Adgre1 (Adhesion G protein-coupled receptor E1), Mus musculus

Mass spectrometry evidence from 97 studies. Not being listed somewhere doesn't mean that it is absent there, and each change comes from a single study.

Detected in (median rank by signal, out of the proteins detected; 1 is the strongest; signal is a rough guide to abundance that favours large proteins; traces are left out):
- peritoneal macrophages [#390 of 6800 (1 study)]
- splenic red pulp macrophages [#500 of 6400 (1 study)]
- peritoneal exudate cells [#460 of 4700 (1 study)]
- preosteoclasts [#520 of 5600 (1 study)]
- immortalized macrophages [#770 of 3400 (2 studies, 310 to 1200)]
- dorsal root ganglion macrophages [#650 of 1900 (1 study)]
- BV-2 cells [#760 of 2500 (3 studies, 690 to 920)]
- liver-recruited macrophages [#1100 of 4600 (1 study)]
- bone marrow-derived macrophages [#1100 of 4300 (12 studies, middle half 630 to 1300)]
- bone marrow-derived macrophages (Mus musculus with Mycobacterium avium) [#840 of 2100 (1 study)]
- femur [#1500 of 6200 (1 study)]
- Hoxb8-derived macrophages [#1500 of 5100 (2 studies, 810 to 2200)]
- immortalized bone marrow-derived macrophages [#1400 of 4400 (5 studies, 570 to 1900)]
- BMA3.1A7 cells [#1600 of 5500 (1 study)]
- gonadal white adipocytes [#1900 of 7600 (1 study)]
- cultured microglia [#1900 of 7000 (1 study)]
- peritoneal mast cells [#1600 of 4700 (1 study)]
- pelvis [#1900 of 6100 (1 study)]
- forearm bone [#2100 of 6400 (1 study)]
- microglia [#2000 of 6000 (9 studies, middle half 1500 to 2500)]
- calvaria [#1900 of 4600 (1 study)]
- spleen [#2800 of 7800 (8 studies, middle half 2100 to 3600)]
- spinal cord macrophages [#2900 of 8400 (1 study)]
- liver sinusoidal endothelial cells [#2600 of 6500 (1 study)]
- alveolar macrophages [#2100 of 4000 (1 study)]
- bone marrow [#2900 of 7600 (2 studies, 2800 to 3100)]
- N9 microglia [#2700 of 6300 (1 study)]
- osteoclasts [#2100 of 3400 (1 study)]
- blood myeloid cells [#2800 of 6000 (1 study)]
- Hoxb8-derived neutrophils [#2500 of 3900 (1 study)]
- inhibitory forebrain neurons [#2500 of 3800 (1 study)]
- blood basophils [#2500 of 3700 (1 study)]
- RAW264.7 cells [#3100 of 5500 (2 studies, 3000 to 3300)]
- bone marrow monocytes [#2800 of 4100 (1 study)]
- subcutaneous white adipose tissue [#3600 of 6100 (1 study)]
- liver [#3800 of 6500 (11 studies, middle half 3000 to 4600)]
- visceral adipose tissue [#4400 of 8700 (1 study)]
- bone marrow inflammatory monocytes [#3900 of 6700 (1 study)]
- AML cells [#3600 of 5600 (1 study)]
- hippocampus [#4100 of 6800 (1 study)]
- IMG microglial cells [#4600 of 7700 (2 studies, 3600 to 5500)]
- colon [#4900 of 8200 (2 studies, 4600 to 5200)]
- CD4+ T cells [#4600 of 7100 (1 study)]
- hematopoietic progenitor cells [#4500 of 6600 (1 study)]
- brain [#5100 of 8200 (2 studies, 3800 to 6500)]
- kidney [#5100 of 8100 (2 studies, 4700 to 5500)]
- subcutaneous adipose tissue [#5600 of 8700 (1 study)]
- thymus [#5600 of 8000 (1 study)]

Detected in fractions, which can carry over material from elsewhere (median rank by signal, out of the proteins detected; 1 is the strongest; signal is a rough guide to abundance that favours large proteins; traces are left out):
- COPI vesicles [#130 of 560 (1 study)]
- M1 myeloid leukemia cells, cell surface [#190 of 990 (1 study)]
- RAW264.7 cells, exosomes [#170 of 790 (1 study)]
- bone marrow-derived macrophages, phagosomes [#300 of 2100 (1 study)]
- J774 macrophages, light membranes [#400 of 3100 (1 study)]
- MH-S cells, extracellular vesicles [#620 of 4300 (1 study)]
- spleen, integral membranes [#480 of 2200 (1 study)]
- bone marrow, membranes [#1400 of 8500 (1 study)]

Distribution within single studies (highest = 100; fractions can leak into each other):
- BV-2 cells 100, cultured microglia 35, microglia 32
- spleen 100, bone marrow 49, subcutaneous white adipose tissue 32, gonadal adipose tissue 29, down to large intestine 15

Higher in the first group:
- TLR9 ligand added vs none, in Rock1 knockout B cells stimulated with anti-IgM and anti-CD40 — splenic CD23+ B cells from mice, purified and stimulated in vitro — 1.3× (n=4)
- quizartinib (24 h) vs untreated — mouse Ba/F3 cells expressing FLT3-ITD with the insertion in the juxtamembrane domain — 1.7× (n=4)
- Compound 27 Elovl1 inhibitor (7 days) vs vehicle — membrane fraction of bone marrow cells from INR leukemic mice co-cultured with bone marrow endothelial cells — 1.8× (n=3)
- LPS (24 h) vs untreated, wild type — bone marrow-derived macrophages from mice — 2.8× (n=3)
- LPS (48 h) vs untreated, wild type — bone marrow-derived macrophages from mice — 6.1× (n=3)
- LPS (10 ng/ml, 24 h) vs untreated — bone marrow-derived macrophages differentiated in vitro with M-CSF from C57BL/6J mice — 1.7× (n=4)
- treated vs untreated — distal colon of mice — quantified only in distal colon treated (n=8)
- interleukin-4 (24 h) vs untreated, in wild type cells — immortalized adult-derived mouse microglial (IMG) cells — 3.1× (n=3)
- LPS (24 h) vs untreated, in wild type cells — immortalized adult-derived mouse microglial (IMG) cells — 3.1× (n=3)
- interleukin-4 (24 h) vs untreated, in Kdm5b knockout cells — immortalized adult-derived mouse microglial (IMG) cells — 2.9× (n=3)
- LPS (24 h) vs untreated, in Kdm5b knockout cells — immortalized adult-derived mouse microglial (IMG) cells — 2.4× (n=3)
- Pam3CSK4 (100 ng/mL, 6 h) vs untreated — immortalized bone-marrow-derived macrophages from mice — 2.1× (n=3)
- extracellular Kdo2-lipid A (1 ng/mL, 24 h) vs untreated — immortalized bone-marrow-derived macrophages from mice — 1.6× (n=3)
- transfected Kdo2-lipid A (1 ng/mL, 24 h) vs untreated — immortalized bone-marrow-derived macrophages from mice — 1.6× (n=3)
- Pam3CSK4 priming then transfected Kdo2-lipid A vs untreated — immortalized bone-marrow-derived macrophages from mice — 2.1× (n=3)
- Pam3CSK4 priming then transfected lipid IVa vs untreated — immortalized bone-marrow-derived macrophages from mice — 2.3× (n=3)
- unilateral ureteral obstruction vs sham operation — kidney of adult mice — quantified only in UUO (n=5)
- hepatocyte-specific Atg7 knockout vs control — cytoplasmic fraction of livers from 3-month-old C57BL/6 mice — 3.7×
- MARCH1 overexpression vs control vector — cell-surface proteins captured from mouse M1 myeloid leukemia cells — 2.2× (n=5)
- 4-hydroxytamoxifen-induced Wnk1 deletion vs ethanol — Wnk1 fl/- MLL-AF9 mouse leukaemia cells grown in culture — 1.3× (n=4)
- CpG vs mock — MutuDC dendritic cell line from mouse — quantified only in CpG (n=3)
- IL-4 (48 h) vs untreated — mouse RAW264.7 macrophage cell line — 4.3× (n=3, technical repeats)
- imiquimod with vehicle gel vs vehicle gel only — back skin of adult mice — 3.9× (n=6)

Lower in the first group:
- 4 weeks vs 1 week of age — kidney of C57BL/6J mice — 2.9× (n=10)
- 4 weeks vs 1 week of age — liver of C57BL/6J mice — 2.2× (n=10)
- hepatocyte Tsc1 knockout with RagA GTP vs wild type — livers of adult female mice after 24 h fasting — 1.4× (n=4)
- p62 T352A knock-in vs p62 wild type, both with hepatocyte Atg7 knockout — cytoplasmic fraction of livers from 3-month-old C57BL/6 mice — 3.3×
- APP NL-G-F knock-in vs wild type, 6 months old — CD11b-positive microglia isolated from cerebrum of mice — 1.7× (n=3)
- APP NL-G-F knock-in vs wild type, 12 months old — CD11b-positive microglia isolated from cerebrum of mice — 3.3× (n=3)
- cligosiban vs vehicle gel, both with imiquimod — back skin of adult mice — 1.6× (n=6)
- cold (5 °C) vs thermoneutral (30 °C), 3 weeks — subcutaneous white adipose tissue of male C57BL/6J mice — 1.7× (n=5)

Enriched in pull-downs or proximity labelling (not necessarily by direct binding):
- TurboID-expressing cells vs untransduced cells, both with biotin and PBS — streptavidin pull-downs of biotinylated proteins from BV-2 mouse microglia expressing TurboID alone vs streptavidin pull-downs of biotinylated proteins from untransduced BV-2 mouse microglia — quantified only in TurboID PBS (n=3)